MXAN_4370 (NAD dependent epimerase/dehydratase family protein), Myxococcus xanthus

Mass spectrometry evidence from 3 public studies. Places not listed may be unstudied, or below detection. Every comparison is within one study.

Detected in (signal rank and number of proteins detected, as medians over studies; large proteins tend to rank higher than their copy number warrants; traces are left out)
• cultured cells — no. 2200 of 4300 (3 studies, 1900 to 2800)

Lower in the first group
• ddiA deletion vs wild type — exponentially growing suspension cultures of Myxococcus xanthus DK1622 in CTT medium — 2-fold (n=4)
• ddiA deletion vs wild type, both treated with mitomycin C for 5 h — exponentially growing suspension cultures of Myxococcus xanthus DK1622 in CTT medium — 2.1-fold (n=4)